# Mitochondrial import receptor subunit TOM20 homolog (Tomm20), Mus musculus

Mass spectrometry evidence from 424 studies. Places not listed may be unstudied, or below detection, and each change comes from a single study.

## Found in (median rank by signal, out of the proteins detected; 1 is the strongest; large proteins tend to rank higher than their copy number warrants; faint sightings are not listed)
muscle-tendon junction; #330 of 3400 (1 study)
small intestine; #510 of 6900 (1 study)
mast cells; #510 of 6600 (1 study)
Hoxb8 progenitor cells; #440 of 4800 (1 study)
fetal liver HSPCs; #410 of 3800 (1 study)
Pfa1 cells; #480 of 4100 (1 study)
hematopoietic progenitor cells; #630 of 6600 (1 study)
pancreatic cancer cells; #720 of 7100 (1 study)
brown adipose tissue; #660 of 4600 (7 studies, 450 to 2100)
tendon; #600 of 3600 (1 study)
gonadal white adipocytes; #930 of 7600 (1 study)
Hepa 1-6 cells; #860 of 6100 (2 studies, 250 to 1500)
left ventricle; #830 of 4900 (4 studies, 390 to 2000)
soleus muscle; #820 of 4800 (5 studies, 590 to 2000)
MEF cells; #870 of 5100 (1 study)
pancreatic islets; #1100 of 8400 (3 studies, 810 to 5700)
splenic red pulp macrophages; #1100 of 6400 (1 study)
BV-2 cells; #1000 of 6100 (4 studies, 610 to 2900)
cardiomyocytes; #1000 of 5800 (2 studies, 650 to 1400)
pancreatic epithelial cells; #1000 of 5400 (1 study)
pluripotent stem cells; #1200 of 7000 (1 study)
epididymal white adipose tissue; #1100 of 6200 (3 studies, 1100 to 3000)
cerebellum; #1000 of 5500 (7 studies, 250 to 2300)
heart; #930 of 4300 (22 studies, middle half 700 to 1500)
cultured microglia; #1200 of 7000 (1 study)
CGR8 cells; #1100 of 6000 (1 study)
frontal cortex; #1100 of 5400 (2 studies, 1000 to 1100)
intestinal epithelial cells; #1300 of 7300 (1 study)
Neuro-2a cells; #1200 of 6900 (3 studies, 1200 to 2400)
hypothalamus; #960 of 3900 (5 studies, 640 to 2000)
intestine; #1200 of 6000 (2 studies, 530 to 1900)
brainstem; #1100 of 5000 (2 studies, 950 to 1200)
blastocyst; #1000 of 4400 (3 studies, 750 to 2800)
colon; #1400 of 7500 (5 studies, 880 to 2700)
activated T cells; #770 of 2300 (1 study)
kidney glomerulus; #1500 of 8800 (1 study)
activated splenocytes; #1200 of 5000 (1 study)
heart infarct border zone; #890 of 2900 (1 study)
embryonic fibroblasts; #1400 of 6400 (18 studies, middle half 940 to 2700)
muscle stem cells; #1400 of 6900 (1 study)
primary neurons; #1600 of 9200 (1 study)
right ventricle; #1300 of 4900 (3 studies, 440 to 1400)
bone marrow-derived macrophages; #1400 of 6300 (6 studies, 1200 to 4300)
subcutaneous adipose tissue; #1700 of 8700 (1 study)
brain endothelial cells; #1600 of 7200 (1 study)
visceral adipose tissue; #1800 of 8700 (1 study)
striatum; #1400 of 5700 (5 studies, 1000 to 1800)
embryonic stem cells; #1400 of 4900 (21 studies, middle half 770 to 2100)
skeletal muscle; #1300 of 4200 (6 studies, 300 to 2100)
hepatocytes; #1300 of 4200 (2 studies, 1100 to 1500)
spinal cord stem cell cultures; #1400 of 4900 (1 study)
marginal zone B cells; #1400 of 4900 (1 study)
splenic marginal zone B cells; #1400 of 4900 (1 study)
kidney; #1600 of 5900 (16 studies, middle half 1100 to 2300)
cultured hippocampal neurons; #1400 of 4400 (1 study)
Paneth cells; #1400 of 4600 (1 study)
AML12 cells; #1600 of 5800 (2 studies, 950 to 2300)
embryonic cerebral cortex; #1700 of 6200 (2 studies, 1100 to 2300)
dentate gyrus granule cell layer; #1300 of 3700 (1 study)
retina; #1500 of 4800 (5 studies, 1000 to 3400)
tenocytes; #1700 of 6200 (1 study)
brain; #1700 of 5800 (26 studies, middle half 1100 to 2600)
spleen; #2000 of 8100 (7 studies, 870 to 4200)
small intestine epithelium; #1600 of 4900 (1 study)
peritoneal macrophages; #1900 of 6800 (1 study)
morula; #1500 of 4300 (2 studies, 1200 to 1800)
spinal cord neural stem cells; #1700 of 5400 (1 study)
forearm bone; #1800 of 6400 (1 study)
testis; #2100 of 7800 (4 studies, 760 to 3500)
bEnd.3 cells; #1700 of 5300 (2 studies, 1200 to 2200)
thymus; #2100 of 7900 (2 studies, 1800 to 2300)
LSK hematopoietic stem and progenitor cells; #920 of 1500 (1 study)
KP-1 cells; #1400 of 3600 (1 study)
forebrain excitatory neurons; #1600 of 4700 (1 study)
C2C12 myotubes; #1500 of 3800 (3 studies, 490 to 2600)
hippocampal CA pyramidal cell layer; #1500 of 3800 (1 study)
KPK cells; #1500 of 3700 (1 study)
pancreas; #2100 of 7400 (2 studies, 1900 to 2400)
prefrontal cortex; #1800 of 5100 (3 studies, 1200 to 2100)
intestinal crypts; #1500 of 3800 (2 studies, 870 to 2200)
subcutaneous white adipose tissue; #2100 of 6900 (2 studies, 1400 to 2800)
T cells; #2100 of 6800 (2 studies, 1800 to 2400)
quadriceps muscle; #1600 of 4200 (2 studies, 550 to 2700)
Paneth cells (Mus musculus with Salmonella enterica); #1700 of 4600 (1 study)
CLU177 cells; #1600 of 4100 (1 study)
CD4+ T cells; #2200 of 7100 (6 studies, 800 to 4800)
cerebral cortex; #2100 of 6600 (9 studies, middle half 1200 to 3400)
left atrium; #1900 of 5500 (1 study)
primary hepatocytes; #1800 of 4900 (2 studies, 1100 to 2600)
motor cortex; #1200 of 2100 (1 study)
right atrium; #1900 of 5500 (2 studies, 1900 to 2000)
induced regulatory T cells; #1600 of 3800 (1 study)
gastric epithelial cells; #1700 of 4400 (1 study)
Ba/F3 cells; #1800 of 4900 (3 studies, 1200 to 2800)
macrophages; #1900 of 5500 (2 studies, 1500 to 2400)
liver; #2000 of 5800 (36 studies, middle half 1400 to 2600)
cecal submucosal edema; #1200 of 2100 (1 study)
intestinal organoids; #1800 of 4400 (2 studies, 1600 to 1900)
colon epithelial cells; #2100 of 5800 (4 studies, 1200 to 3800)
heart left ventricle; #1800 of 4200 (3 studies, 910 to 2000)
femur; #2200 of 6200 (1 study)
CD8+ T cells; #2300 of 6700 (11 studies, middle half 1200 to 2900)
glomerulus; #2200 of 6100 (3 studies, 1900 to 4000)
hippocampus; #2100 of 5600 (20 studies, middle half 1000 to 2700)
spinal cord; #2000 of 5300 (2 studies, 1100 to 3000)
reticulocytes; #1300 of 2000 (1 study)
skeletal muscle fibers; #1200 of 1800 (1 study)
circle of Willis; #1800 of 4000 (1 study)
astrocytes; #2400 of 6800 (2 studies, 2000 to 2700)
neuroblastoma tumor; #2600 of 8200 (2 studies, 2300 to 2900)
adipose tissue; #2300 of 6500 (1 study)
cortical neurons; #2200 of 5500 (5 studies, 660 to 5200)
AML cells; #2200 of 5600 (1 study)
ovary; #2300 of 5900 (1 study)
NIH-3T3 cells; #2100 of 4900 (3 studies, 440 to 2600)
neural retina; #2300 of 5300 (1 study)
cytotoxic T cells; #2400 of 6000 (3 studies, 1900 to 3700)
pelvis; #2400 of 6100 (1 study)
microglia; #2500 of 6100 (8 studies, middle half 1800 to 3400)
immortalized macrophages; #2200 of 4900 (1 study)
lens; #1800 of 3100 (2 studies, 1700 to 1800)
stomach; #2900 of 8000 (2 studies, 920 to 4800)
blood progenitor cells; #3000 of 8300 (1 study)
Pfa1 embryonic fibroblasts; #1700 of 2800 (1 study)
osteoclasts; #1900 of 3500 (1 study)
back skin; #2000 of 3600 (1 study)
bone marrow pro/pre-B cells; #2100 of 4200 (1 study)
preCFU-E bone marrow progenitors; #2200 of 4400 (1 study)
primary myoblasts; #2400 of 5000 (2 studies, 1300 to 3600)
T-cell blasts; #2200 of 4100 (1 study)
cortex; #2300 of 4200 (3 studies, 950 to 2600)
sperm; #2200 of 3800 (2 studies, 1500 to 2800)
neural stem cells; #2300 of 4000 (3 studies, 1100 to 3100)
alveolar macrophages; #2300 of 4000 (1 study)
LM3 cells; #2700 of 5800 (1 study)
immortalized bone marrow-derived macrophages; #2500 of 4600 (2 studies, 2300 to 2600)
gastruloids; #2600 of 5000 (1 study)
colon epithelium (Mus musculus with Citrobacter rodentium); #2900 of 6300 (1 study)
Hoxb8-derived macrophages; #2600 of 5100 (2 studies, 1300 to 3800)
spermatocytes; #3000 of 7000 (1 study)
skin fibroblasts; #2700 of 5400 (1 study)
sciatic nerve; #3100 of 7000 (3 studies, 3100 to 4800)
IMG microglial cells; #3300 of 7700 (2 studies, 2900 to 3600)
lung neutrophils; #2300 of 3800 (1 study)
round spermatids; #3100 of 7000 (1 study)
cancer-associated fibroblasts; #2800 of 5500 (1 study)
embryo head; #3300 of 7400 (1 study)
hippocampal neurons; #3200 of 7300 (2 studies, 3100 to 3400)
dorsal root ganglion; #3600 of 8800 (2 studies, 3100 to 4100)
lung tumor; #2700 of 5000 (2 studies)
ventral tegmental area; #2200 of 3200 (1 study)
gastrocnemius muscle; #2600 of 4300 (2 studies, 2300 to 2900)
spinal cord macrophages; #3600 of 8400 (1 study)
lung; #3200 of 6300 (7 studies, 1100 to 4800)
head; #3100 of 5800 (1 study)
B cells; #3400 of 6800 (2 studies, 2500 to 4300)
cortico-hippocampal neurons; #2600 of 4000 (1 study)
bone marrow inflammatory monocytes; #3500 of 6700 (1 study)
lymph node T cells; #3600 of 7000 (1 study)
cecum; #2800 of 4200 (1 study)
activated B cells; #3800 of 7800 (2 studies, 2100 to 5400)
diaphragm; #3400 of 6100 (1 study)
thoracic aorta; #3900 of 7900 (1 study)
liver sinusoidal endothelial cells; #3600 of 6500 (1 study)
activated CD4+ T cells; #3000 of 4400 (1 study)
fibroblasts; #3700 of 6400 (2 studies, 1800 to 5500)
embryo; #3400 of 5400 (2 studies, 3200 to 3600)
preosteoclasts; #3500 of 5600 (1 study)
spermatogonia; #4100 of 7300 (1 study)
proximal colon; #3900 of 5900 (1 study)
ML-1 cells; #4400 of 7000 (1 study)
distal colon; #4100 of 6000 (1 study)
forebrain; #4700 of 7600 (1 study)
Th2 cells; #4600 of 7100 (1 study)
anterior presomitic mesoderm; #4900 of 7500 (1 study)
somites; #4900 of 7500 (1 study)
thalamus; #5900 of 8800 (1 study)

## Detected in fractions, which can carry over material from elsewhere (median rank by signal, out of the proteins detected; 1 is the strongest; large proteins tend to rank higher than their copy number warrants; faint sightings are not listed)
prefrontal cortex, synaptic membranes; #180 of 3100 (1 study)
hippocampus, synaptic membranes; #250 of 2900 (1 study)
cerebellum, synaptic membranes; #270 of 3000 (1 study)
stem cells, chromatin; #330 of 4300 (1 study)
embryonic stem cells, nucleus; #420 of 6700 (1 study)
striatum, synaptic membranes; #280 of 2700 (2 studies, 250 to 310)
GT1-7 cells, mitochondria; #320 of 3400 (1 study)
brown adipocytes, mitochondria; #320 of 3200 (1 study)
GT1-7 cells, light organelle pellet; #370 of 3500 (1 study)
gonadal white adipocytes, culture medium; #580 of 6900 (1 study)
brain, mitochondria; #390 of 2500 (2 studies, 260 to 510)
heart, membranes; #420 of 2700 (1 study)
heart, mitochondria; #290 of 1300 (3 studies, 280 to 340)
mesothelial cells, membranes; #750 of 6000 (1 study)
kidney, mitochondria; #390 of 1600 (1 study)
small intestinal epithelial cells, membranes; #970 of 6400 (1 study)
hepatic stellate cells, membranes; #790 of 3900 (1 study)
cortical neuron soma, soma; #1000 of 5800 (1 study)
cerebral cortex, synaptosomes; #1200 of 8100 (1 study)
cortical neuron neurites, neurites; #930 of 4500 (1 study)
striatum, synaptosomes; #1200 of 7800 (1 study)
hippocampus, synaptosomes; #1200 of 6600 (2 studies, 880 to 1500)
inferior colliculus, synaptosome-enriched P2 fraction; #1000 of 4700 (1 study)
liver, membranes; #1000 of 3500 (1 study)
kidney, nuclear extract; #2100 of 7200 (1 study)

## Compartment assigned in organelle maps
mitochondrion; E14TG2a cells

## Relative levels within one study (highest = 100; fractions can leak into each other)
brown adipose tissue mitochondria 100, heart mitochondria 61, kidney mitochondria 40, liver mitochondria 13
right ventricle 100, right atrium 61, left atrium 57, left ventricle 45
morula 100, blastocyst 36, 4-cell embryo 32, late 2-cell embryo 23, down to MII oocytes 8
skeletal muscle 100, muscle-tendon junction 82, tendon 38
cultured microglia 100, BV-2 cells 99, microglia 47
kidney 100, brain 96, liver 58
dorsal spinal cord 100, dorsal root ganglion 40, sciatic nerve 36, paw skin 26
fractions of neural stem cells: nucleus 100, whole 36, cytosol 29
fractions of 4T1 cells: 2800 g pellet 100, large extracellular vesicles 17, blebbisomes 9

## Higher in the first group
activated vs naive [primary B cells from mouse lymph nodes]: 7.5× (n=3)
LPS and IL-4 (24 h) vs naive [CD19+ B cells sorted from lymph nodes of adult C57BL/6 mice]: 2× (n=3)
anti-CD40 + IL-4 (40 h) vs naive [B cells purified from lymph nodes of adult C57BL/6 mice]: 2.2× (n=3)
anti-IgM + anti-CD40 + IL-4 (40 h) vs naive [B cells purified from lymph nodes of adult C57BL/6 mice]: 1.6× (n=3)
anti-IgM + IL-4 (40 h) vs naive [B cells purified from lymph nodes of adult C57BL/6 mice]: 2.3× (n=3)
Compound 27 Elovl1 inhibitor (7 days) vs vehicle [membrane fraction of bone marrow cells from INR leukemic mice co-cultured with bone marrow endothelial cells]: 2× (n=3)
12 weeks high-fat diet vs chow diet, in wild type [brown adipose tissue of mice]: 1.5× (n=4)
CYLD-deficient vs wild-type, day 3 of reprogramming [mouse embryonic fibroblasts and early iPSC colonies during reprogramming with Yamanaka factors]: 2.3× (n=3)
120 h vs 0 h [mouse embryonic stem cell-derived gastruloids]: 1.6× (n=3)
Polrmt knockout vs control [Percoll-purified mitochondria from hearts of mice]: 1.8× (n=9)
LPS (6 h) vs untreated [immortalized mouse macrophages (wild type)]: 2.2× (n=3)
LPS (24 h) vs untreated [immortalized mouse macrophages (wild type)]: 2.1× (n=3)
LPS (6 h) vs untreated, in MARCKS knockout cells [immortalized mouse macrophages with CRISPR MARCKS knockout]: 4.5× (n=3)
LPS (24 h) vs untreated, in MARCKS knockout cells [immortalized mouse macrophages with CRISPR MARCKS knockout]: 4.3× (n=3)
4 weeks vs 1 week of age [kidney of C57BL/6J mice]: 1.5× (n=10)
osmotic stress (sucrose 450 mosm/L, 24 h) vs control medium, both Bpgm knockdown [mouse embryonic fibroblast (MEF) cells]: 1.7× (n=5)
Cln3Δex7/8 homozygous vs control, at 12 months of age [acutely isolated (CD11b MACS) microglia from mice]: 2.3× (n=4)
morula vs 8-cell embryo [mouse oocytes and preimplantation embryos]: 3.5× (n=3)
24 h 2D culture of primary hepatocytes vs whole liver [primary hepatocytes isolated from liver of adult male C57BL/6NTac mice and 2D-cultured vs liver of adult male C57BL/6NTac mice]: 2.4× (n=8)
cold (5 °C) vs thermoneutral (30 °C), 3 weeks [subcutaneous white adipose tissue of male C57BL/6J mice]: 2.6× (n=5)
NHWD870 (4 mg/kg, 3 weeks) vs untreated [testis of six-week-old male C57 mice]: 1.3× (n=3)

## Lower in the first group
Usp30 knockout vs wild type, both restimulated with anti-CD3 for 4.5 h [in vitro activated cytotoxic T lymphocytes from mouse, maintained in IL-2]: 6.1× (n=4)
Usp30 knockout vs wild type, both restimulated with anti-CD3 for 4.5 h plus cycloheximide [in vitro activated cytotoxic T lymphocytes from mouse, maintained in IL-2]: 6.3× (n=4)
day 3 vs day 0 of reprogramming, wild-type [mouse embryonic fibroblasts and early iPSC colonies during reprogramming with Yamanaka factors]: 2.1× (n=3)
medium from Atg7 knockout adipocytes vs medium from wild type adipocytes, both on high-fat diet [medium conditioned for 24 h by gonadal white adipose tissue adipocytes from high-fat-diet-fed mice]: 1.8× (n=4)
high-fat diet, L-NAME and chronic hypoxia vs standard chow diet [left ventricle of adult mice]: 2.1× (n=5)
postnatal day 30 vs postnatal day 1, wild type [whole lenses of postnatal day 30 C57BL/6J mice vs whole lenses of postnatal day 1 C57BL/6J mice]: 1.5× (n=3)

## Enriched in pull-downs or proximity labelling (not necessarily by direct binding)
astrocyte TurboID endfoot pull-down vs tdTomato control pull-down, both PBS-injected [streptavidin pull-downs of biotinylated proteins from isolated cortical blood vessels of adult mice with astrocyte-specific AAV expression]: quantified only in TurboID PBS (n=3)
doxycycline-induced V2 complementation vs no doxycycline [BiCAP GFP-trap pull-downs of FAM134B1-Venus fragment complexes from C2C12 myotubes]: 3.1× (n=4)
EU-labelled vs no-EU control, 0 h of NANOG degradation [EU-RNA click-chemistry pull-downs from mouse embryonic stem cells]: quantified only in EU 0 h (n=3)
EU-labelled vs no-EU control, 6 h of NANOG degradation [EU-RNA click-chemistry pull-downs from mouse embryonic stem cells]: quantified only in EU 6 h (n=3)
photocatalyst CAT-S labeling vs no-catalyst control [streptavidin pull-downs of mitochondrial proximity-labeled proteins from dissociated kidney cells of healthy C57BL/6 mice]: 2.6× (n=3)
Advillin-Cre TurboID vs Cre-negative control, both given biotin water [streptavidin pull-downs from plantar paw skin of adult mice fed biotin water]: quantified only in TurboID peripheral terminals (n=9)

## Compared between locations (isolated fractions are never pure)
dorsal spinal cord vs dorsal root ganglia [Mus musculus]: 2.5× higher (n=6)
heart vs brown adipose tissue [Mus musculus mitochondria]: 1.5× lower (n=5)
kidney vs liver, ZT10 [Mus musculus nuclear extract]: 2× higher (n=3)
liver vs brain [Mus musculus]: 1.7× lower (n=2)
nucleus vs whole cell input [mouse neural stem cells]: 2.7× higher (n=4)
nucleus vs cytosol [mouse neural stem cells]: 3.3× higher (n=4)
right atrium vs right ventricle [heart tissue of mice]: 1.6× lower (n=3)
exosomes vs parental cell lysate [Mus musculus T-cell blasts]: 4× lower (n=3)
tendon vs central muscle [soleus muscle of mice, dissected into parts]: 2.7× lower (n=4)
tendon vs muscle-tendon junction [soleus muscle of mice, dissected into parts]: 2.3× lower (n=4)

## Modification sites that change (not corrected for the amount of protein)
S135 phosphorylation (Q9DCC8): insulin (100 nM, 10 min) vs no insulin, in dexamethasone-treated cells [mouse 3T3-L1 adipocytes differentiated in culture]: 2.8× higher (n=4)
S135 phosphorylation (Q9DCC8): dexamethasone vs untreated, both insulin-stimulated [mouse 3T3-L1 adipocytes differentiated in culture]: 6.6× higher (n=4)
S138 phosphorylation (Q9DCC8): dexamethasone vs untreated, both unstimulated [mouse 3T3-L1 adipocytes differentiated in culture]: 3× higher (n=4)
S138 phosphorylation (Q9DCC8): JAK2 V617F vs wild-type JAK2, both untreated [mouse Ba/F3 pro-B cells expressing JAK2]: quantified only in V617F untreated (n=4)